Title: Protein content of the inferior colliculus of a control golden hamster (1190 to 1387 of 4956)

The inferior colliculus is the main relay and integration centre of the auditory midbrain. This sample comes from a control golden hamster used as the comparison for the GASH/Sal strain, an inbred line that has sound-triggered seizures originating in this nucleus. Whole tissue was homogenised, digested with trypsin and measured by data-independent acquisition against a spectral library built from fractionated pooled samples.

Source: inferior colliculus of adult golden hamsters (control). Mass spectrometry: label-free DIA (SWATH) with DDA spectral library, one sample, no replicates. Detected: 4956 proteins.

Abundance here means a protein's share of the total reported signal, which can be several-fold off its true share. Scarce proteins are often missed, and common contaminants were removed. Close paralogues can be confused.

id	protein_name	amount (ppm)
A0A3Q0DB51		50
A0A1U7QHB7		50
Gart	Trifunctional purine biosynthetic protein adenosine-3	50
Abi1	Abl interactor 1 isoform X2	49
Acadsb	Short/branched chain specific acyl-CoA dehydrogenase, mitochondrial	49
Atox1	Copper transport protein ATOX1	49
A0A1U7RJ54		49
Mtcl1	Microtubule cross-linking factor 1 isoform X3	49
Cpt2	Carnitine O-palmitoyltransferase 2, mitochondrial	49
Rad23b	UV excision repair protein RAD23	49
Rpl35	Large ribosomal subunit protein uL29	49
A0A3Q0CNT5		49
A0A3Q0CUN6		49
Timm8a	Mitochondrial import inner membrane translocase subunit	49
Slc6a1	Transporter	49
A0A3Q0D1K7		49
A0A3Q0D7Q4		48
A0A3Q0DB32		48
ND2	NADH-ubiquinone oxidoreductase chain 2	48
Vps26b	Vacuolar protein sorting-associated protein 26B	48
Scarb2	Lysosome membrane protein 2 precursor	48
Rpl13a	Large ribosomal subunit protein uL13	48
Ctsb	Cathepsin B	48
Ndufs6	NADH dehydrogenase [ubiquinone] iron-sulfur protein 6, mitochondrial	48
Gcsh	Glycine cleavage system H protein	48
A0A3Q0CXI6		48
Tjp1	Zona occludens protein 1	48
Flot1	Flotillin	48
A0A3Q0DEP3		48
A0A3Q0CW85		48
Cttn	Src substrate cortactin	48
Csnk2b	Casein kinase II subunit beta	48
Slc8a1	Sodium/calcium exchanger 1	48
Wdr37	WD repeat-containing protein 37	48
Gstk1	Glutathione S-transferase kappa	48
G6pd	Glucose-6-phosphate 1-dehydrogenase	48
Ampd2	AMP deaminase	48
Map2k2	Dual specificity mitogen-activated protein kinase kinase 2	48
PRNP	Major prion protein	48
Snx12	Sorting nexin-12 isoform X2	47
A0A1U7QLE1		47
Rps23	Small ribosomal subunit protein uS12	47
Sar1a	small monomeric GTPase	47
Arl6ip5	PRA1 family protein	47
Inpp1	Inositol polyphosphate 1-phosphatase	47
Tpd52	Tumor protein D52 isoform X3	47
Ptpra	Receptor-type tyrosine-protein phosphatase alpha	47
Pgls	6-phosphogluconolactonase	47
Rab5b	small monomeric GTPase	47
Relch	RAB11-binding protein RELCH	47
A0A1U8CK26		47
A0A1U8CDB9		47
A0A3Q0D1V5		47
Faf2	FAS-associated factor 2	47
Agpat3	1-acyl-sn-glycerol-3-phosphate acyltransferase gamma	46
Gcdh	Glutaryl-CoA dehydrogenase, mitochondrial	46
A0A3Q0D9H4		46
Arl2	ADP-ribosylation factor-like protein 2	46
Cenpv	Centromere protein V	46
Dctn4	Dynactin subunit 4	46
A0A3Q0CDE2		46
A0A1U8BUF3		46
Aprt	Adenine phosphoribosyltransferase	46
A0A3Q0CWH5		46
A0A3Q0CIX7		46
Acyp1	Acylphosphatase	46
A0A3Q0CK05		46
A0A3Q0D7X2		46
Atad1	Outer mitochondrial transmembrane helix translocase	46
Clasp2	CLIP-associating protein 2 isoform X17	45
Slc6a5	Transporter	45
Kbtbd11	Kelch repeat and BTB domain-containing protein 11	45
A0A3Q0CFS7		45
A0A3Q0CYN0		45
A0A3Q0CV43		45
A0A1U7QVS9		45
Rab11b	small monomeric GTPase	45
Hmox2	heme oxygenase (biliverdin-producing)	45
A0A1U7QXH9		45
A0A1U7QR01		45
A0A3Q0CZQ1		45
Itgav	Integrin alpha-V	45
Acot13	Acyl-coenzyme A thioesterase 13	45
A0A3Q0C9J7		45
Vapb	Vesicle-associated membrane protein-associated protein B/C	45
Rap2c	Ras-related protein Rap-2	45
Acaca	Acetyl-CoA carboxylase 1	45
A0A1U8C6E0		44
Ndufb1	NADH dehydrogenase [ubiquinone] 1 beta subcomplex subunit 1	44
Cops3	COP9 signalosome complex subunit 3	44
Adgrg1	Adhesion G-protein coupled receptor G1	44
A0A1U8C208		44
A0A3Q0D557		44
Pitrm1	Presequence protease, mitochondrial	44
A0A3Q0CDF1		44
A0A3Q0CK35		44
Sgta	Small glutamine-rich tetratricopeptide repeat-containing protein alpha	44
Btbd17	BTB/POZ domain-containing protein 17 isoform X1	44
A0A3Q0DBR0		44
Anxa3	Annexin	44
A0A3Q0DAW8		44
Mpp1	55 kDa erythrocyte membrane protein	44
Rpl27	60S ribosomal protein L27	44
A0A1U8CBZ7		44
A0A3Q0CFT2		44
Mapre3	Microtubule-associated protein RP/EB family member 3	43
Cul2	Cullin-2	43
Rab9b	small monomeric GTPase	43
A0A1U7QJV3		43
A0A1U8CNM6		43
Cpne5	Copine-5	43
Mtor	Serine/threonine-protein kinase mTOR	43
A0A1U8CB78		43
A0A3Q0DFE5		43
Hpcal4	Hippocalcin-like protein 4	43
A0A3Q0D371		43
Cdipt	CDP-diacylglycerol--inositol 3-phosphatidyltransferase	43
Rogdi	Protein rogdi homolog	43
ETF1	Eukaryotic peptide chain release factor subunit 1	43
Fubp1	Far upstream element-binding protein 1	43
Ap1g1	AP-1 complex subunit gamma	43
A0A3Q0CMS7		43
Pdcd6	Programmed cell death protein 6	43
Npm1	Nucleophosmin	43
Gdpd1	Lysophospholipase D GDPD1	43
Dctn3	Dynactin subunit 3	42
A0A1U8D2W6		42
A0A3Q0CZ93		42
Bcl2l13	Bcl-2-like protein 13 isoform X3	42
Pycr3	Pyrroline-5-carboxylate reductase 3	42
A0A1U7QJI3		42
Ppp6r1	Serine/threonine-protein phosphatase 6 regulatory subunit 1	42
RPS24	Small ribosomal subunit protein eS24	42
Nfs1	Cysteine desulfurase	42
Coro2b	Coronin	42
Pde1b	Phosphodiesterase	42
LOC101831694	Protein SET	42
A0A3Q0D7R9		42
Dzank1	Double zinc ribbon and ankyrin repeat-containing protein 1	42
LOC101843174	Eukaryotic translation initiation factor 3 subunit C	42
Frmd4a	FERM domain-containing protein 4A isoform X4	42
Gcat	2-amino-3-ketobutyrate coenzyme A ligase, mitochondrial	42
A0A3Q0DAJ4		42
Snx27	Sorting nexin-27	41
A0A3Q0DGI9		41
LOC101831331	RNA binding motif protein, X-linked-like-1	41
Fus	RNA-binding protein FUS	41
A0A3Q0CF41		41
A0A3Q0D1G3		41
A0A3Q0CQ71		41
Taok2	Serine/threonine-protein kinase TAO2	41
Agt	Angiotensinogen	41
Psmd3	26S proteasome non-ATPase regulatory subunit 3	41
Eif4a3	Eukaryotic initiation factor 4A-III	41
Slc27a4	Arachidonate--CoA ligase	40
Acadm	Medium-chain specific acyl-CoA dehydrogenase, mitochondrial	40
Snx3	Sorting nexin-3	40
A0A1U7Q5Y4		40
Stk39	non-specific serine/threonine protein kinase	40
DCXR	L-xylulose reductase	40
Syt12	Synaptotagmin-12	40
Eea1	Early endosome antigen 1	40
A0A3Q0DH51		40
Eif3b	Eukaryotic translation initiation factor 3 subunit B	40
Gak	Cyclin-G-associated kinase	40
A0A3Q0CHK9		40
A0A3Q0CN94		40
Srsf2	Serine/arginine-rich splicing factor 2	40
Klc2	Kinesin light chain	40
Abhd12	Lysophosphatidylserine lipase ABHD12	40
Myadm	Myeloid-associated differentiation marker	40
A0A3Q0CSU4		40
A0A1U8BLX2		39
Etfdh	Electron transfer flavoprotein-ubiquinone oxidoreductase	39
Thnsl1	Threonine synthase-like 1	39
Comt	Catechol O-methyltransferase	39
A0A3Q0CZV3		39
Sugt1	Protein SGT1 homolog	39
Lypla1	Acyl-protein thioesterase 1	39
Prmt1	type I protein arginine methyltransferase	39
A0A1U8BQV2		39
Srsf7	Serine/arginine-rich splicing factor 7	39
Tpp1	Tripeptidyl-peptidase 1	39
Fkbp3	peptidylprolyl isomerase	39
LOC101837976	Transcription elongation factor A protein-like 5	39
Blmh	Bleomycin hydrolase	39
A0A1U7QJB6		38
A0A3Q0D5H6		38
Tsfm	Elongation factor Ts, mitochondrial	38
Chl1	Neural cell adhesion molecule L1-like protein	38
Rgs7	Regulator of G-protein signaling 7 isoform X3	38
A0A3Q0C905		38
A0A3Q0D658		38
Aldh18a1	Delta-1-pyrroline-5-carboxylate synthase	38
Hspa12b	LOW QUALITY PROTEIN: heat shock 70 kDa protein 12B	38
Llgl1	Lethal(2) giant larvae protein homolog 1	38
Xpo7	LOW QUALITY PROTEIN: exportin-7	38
Ndufv3	NADH dehydrogenase [ubiquinone] flavoprotein 3, mitochondrial isoform X1	38